Protein content of mouse in vitro polarised classical Th2 cells [1-557 of 7247]

Naive CD4+ T cells were isolated from mouse spleen and lymph nodes. They were activated with plate-bound anti-CD3 and anti-CD28 antibodies and cultured for about three days with IL-4 and IL-2, plus antibodies that block IFN-γ and TGF-β. These conditions polarise the cells towards the classical T helper 2 (Th2) fate. The cells came from wild-type mice.

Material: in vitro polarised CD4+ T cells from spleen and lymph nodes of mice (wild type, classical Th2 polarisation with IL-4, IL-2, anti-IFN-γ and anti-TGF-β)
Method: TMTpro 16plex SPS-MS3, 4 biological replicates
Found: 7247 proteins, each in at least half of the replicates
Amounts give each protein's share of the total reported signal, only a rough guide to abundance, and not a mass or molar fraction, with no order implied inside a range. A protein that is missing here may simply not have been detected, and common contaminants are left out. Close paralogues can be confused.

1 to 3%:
Actb

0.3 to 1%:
Eef1a1
Eef2
Eif3f
Eno1
Gapdh
H2ax
H2bc14
H4c1
Hnrnpm
Hsp90ab1
Myh9
Ncl
Npm1
Pkm
Tubb4b/Tubb4a

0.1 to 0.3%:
Acly
Actr3
Adss2
Ahnak
Aldoa
Alyref
Anxa6
Atic
Atp5f1a
Atp5f1b
Cad
Calr
Cand1
Capza1
Cct2
Cct3
Cct4
Cct6a
Cct8
Chd4
Cltc
Cnot1
Copa
Coro1a
Ddx21
Ddx5
Dhx15
Dnmt1
Dock8
Dync1h1
Eif3a
Eif4a1
Eif4g1
Eif4h
Eprs1
Fasn
Flna
Galk1
Gcn1
Gpi
H1-2
H3c2
Hist1h2af/H2ac25/H2ac12/…
Hk2
Hnrnpa0
Hnrnpa3
Hnrnpd
Hnrnpk
Hnrnpl
Hnrnpu
Hsp90aa1
Hsp90b1
Hspa4
Hspa5
Hspa8
Hspa9
Ipo5
Iqgap1
Lars1
Lcp1
Ldha
Lmnb1
Macf1
Mcm3
Mcm6
Mki67
Msn
Mthfd1
Mybbp1a
Nfkb1
Nop58
Numa1
Nup93
Nxf1
P4hb
Pa2g4
Pabpc1
Pfkp
Pfn1
Pgk1
Phb1
Plec
Ppia
Ppib
Prpf8
Psma1
Psmd12
Ptprc
Ranbp2
Rars1
Rbm39
Rpl10a
Rpl18a
Rpl30
Rplp0
Rps10
Rps19
Rps27a
Rps3a
Serbp1
Sf3b3
Shmt2
Slc25a5
Smc2
Smc3
Snd1
Snrnp200
Sptan1
Srsf1
Stip1
Tardbp
Tars1
Tcp1
Tfrc
Timm44
Tkt
Tln1
Top2a
Tpi1
Tpr
Trim28
Tuba1b
Txn
Uba1
Uggt1
Vars1
Vim
Xpo1

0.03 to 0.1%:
Aars1
Abcf1
Abcf2
Acaca
Acat1
Acin1
Aco2
Acot7
Acsl4
Actl6a
Actn4
Actr1b
Adk
Adnp
Aip
Ak2
Akr1b1
Akr1c13
Akr1c18
Aldh18a1
Anp32a
Anxa2
Ap1g1
Ap2a1
Apex1
Arcn1
Arf1/Arf3
Arhgdia
Arhgef1
Arpc1b
Arpc2
Asns
Atp1a1
Atp2a2
Atp5f1c
Atp5me
Atp5pd
Atp6v1a
Atrx
Baz1a
Baz1b
Bcap31
Birc6
Blmh
Bzw1
C1qbp
Cab39
Calu
Canx
Caprin1
Capzb
Casp3
Cbx3
Cct5
Cct7
Cdc37
Cdc42
Cdc5l
Cfl1
Ckap5
Cnbp
Cndp2
Cnot9
Copb1
Cse1l
Ctps1
Cul1
Cul2
Cyb5a
Cyfip2
Cyp51a1
Dars1
Ddb1
Ddost
Ddt
Ddx1
Ddx18
Ddx39a
Ddx3y
Ddx47
Dek
Dhx9
Diaph1
Dld
Dnaja2
Dnajc2
Dnm1l
Dnmt3a
Dock11
Dock2
Dpysl2
Ecpas
Eea1
Eef1b
Eef1g
Efl1
Eif2s2
Eif2s3x
Eif3b
Eif3c
Eif3d
Eif3e
Eif3h
Eif3m
Eif4a3
Eif4g2
Eif5
Eif5a/Eif5a2
Eif5b
Elavl1
Emb
Erap1
Ero1a
Esyt1
Etf1
Etfa
Ezr
Farsb
Fbl
Fdps
Fermt3
Fh
Flnb
Fnbp1
G3bp1
Gars1
Gbp2
Gdi2
Gfpt1
Glg1
Glo1
Glod4
Glrx3
Gnl3
Got2
Grap2
Gtf2i
Gtpbp4
H1-5
H2-K1
Hars1
Hdac1
Hdgf
Hdlbp
Heatr1
Hk1
Hmgb2
Hmgn5
Hnrnpa1
Hnrnpab
Hnrnpc
Hnrnpf
Hnrnpul1
Hnrnpul2
Hspa14
Hspd1
Hspe1
Hsph1
Huwe1
Hyou1
Iars1
Ice1
Idi1
Ifi47
Ilf2
Ilkap
Immt
Impdh2
Inpp5d
Ipo7
Irf4
Khsrp
Kif5b
Kpnb1
Ktn1
Larp1
Lck
Lig1
Lmnb2
Lonp1
Lrpprc
Lta4h
Luc7l3
Map4
Matr3
Mcm2
Mcm4
Mcm5
Mcm7
Mdh2
Mdn1
Me2
Msh6
Mtap
Mthfd1l
Mtrex
Naa15
Nap1l1
Nap1l4
Nars1
Nasp
Nat10
Ncapd2
Ncapg
Nckap1l
Nipsnap3b
Nme1
Nolc1
Nono
Nop56
Npc2
Npepps
Nsf
Nsfl1c
Nsun2
Nt5c
Nub1
Nudc
Nup205
Nup210
Ogdh
Ola1
Oxsr1
Pabpc4
Paics
Park7
Parp1
Pcbp1
Pcna
Pdcd11
Pdcd5
Pdhb
Pdia3
Pdia4
Pds5a
Pds5b
Pes1
Pfas
Pfdn2
Pgm1
Phb2
Phgdh
Pitrm1
Pml
Polr2a
Ppm1g
Ppp2r1a
Prdx1
Prdx2
Prdx5
Prdx6
Prep
Prmt5
Pros1
Prpf3
Prpf6
Prrc2c
Psat1
Psip1
Psma5
Psmb8
Psmc2
Psmc3
Psmc4
Psmc5
Psmc6
Psmd1
Psmd13
Psmd2
Psmd3
Psmd6
Psme3
Ptpn1
Ptpn2
Puf60
Pygb
Qars1
Rab7a
Rad50
Rap1b
Rasa1
Raver1
Rbbp7
Rbpj
Rfc5
Rhoa
Rnf20
Rpa1
Rpa3
Rpl12
Rpl13
Rpl15
Rpl21
Rpl23
Rpl3
Rpl32
Rpl38
Rpl4
Rpl5
Rpl6
Rpl7
Rpl8
Rpn1
Rps11
Rps15a
Rps16
Rps18
Rps2
Rps20
Rps3
Rps4x
Rps6ka1
Rps9
Rrbp1
Rrm1
RTRAF
Ruvbl1
Ruvbl2
Safb
Samhd1
Sars1
Sart1
Satb1
Sdha
Sec23b
Sec23ip
Sec31a
Septin1
Septin9
Sf1
Sf3a1
Sf3b1
Sf3b2
Sf3b6
Sfpq
Sh3kbp1
Shmt1
Smarca4
Smarca5
Smarcc1
Smc1a
Smc4
Smchd1
Smu1
Snrpd3
Snx9
Son
Spn
Sptbn1
Sri
Srp72
Srprb
Srrt
Srsf2
Ssb
Ssrp1
St13
Stag2
Stat1
Stat3
Stat5a
Stk26
Stk4
Supt16h
Supt5h
Supt6h
Syncrip
Taldo1
Tbca
Tcof1
Tes
Tgm2
Thrap3
Tln2
Tmed10
Tomm34
Top1
Top2b
Tor1aip1
Tpm3-rs7
Tpm4
Tpp2
Tpt1
Tpx2
Trap1
Trip12
Tsr1
Tuba1a
Txnl1
U2af2
Uba2
Ubr4
Uchl5
Upf1
Uqcrb
Uso1
Usp39
Usp4
Usp5
Usp7
Utp14a
Utp20
Vcp
Vdac1
Vdac3
Wdr1
Wdr3
Wdr36
Yars1
Ybx3
Ywhae
Ywhaz
Zc3hav1

The most abundant proteins are those expected of rapidly dividing activated lymphocytes: cytoskeletal actin and the leukocyte actin-bundler plastin-2 (Lcp1), glycolytic enzymes, and translation factors. Nucleolar proteins such as nucleolin and nucleophosmin are also prominent. Ki-67 and DNA methyltransferase 1 rank high, in line with ongoing proliferation after T-cell receptor stimulation.